## BT_0693 (Putative ABC transport system, membrane protein) in Bacteroides thetaiotaomicron

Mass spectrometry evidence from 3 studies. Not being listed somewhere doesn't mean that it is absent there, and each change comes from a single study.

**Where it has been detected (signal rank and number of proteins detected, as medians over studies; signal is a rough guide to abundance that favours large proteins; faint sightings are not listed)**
- cultured cells	rank 770 of 2200 (1 study)

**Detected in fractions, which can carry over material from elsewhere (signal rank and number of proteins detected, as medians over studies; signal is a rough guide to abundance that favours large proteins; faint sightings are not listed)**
- cultured cells, membranes	rank 690 of 3200 (1 study)

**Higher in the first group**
- egg-white protein vs glucose as sole carbon source — Bacteroides thetaiotaomicron VPI-5482 cultures in minimal medium — quantified only in Egg white (n=3)
- egg-white protein vs yeast protein as sole carbon source — Bacteroides thetaiotaomicron VPI-5482 cultures in minimal medium — 7-fold (n=4)

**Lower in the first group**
- BT1221 (G6PDH) deletion vs wild type — whole cells of Bacteroides thetaiotaomicron VPI-5482 — 4-fold (n=6)
- rokA (glucokinase) deletion vs wild type — whole cells of Bacteroides thetaiotaomicron VPI-5482 — 2.7-fold (n=5)
- rokA deletion in ppGpp0 background vs ppGpp0 alone — whole cells of Bacteroides thetaiotaomicron VPI-5482 — 3-fold (n=6)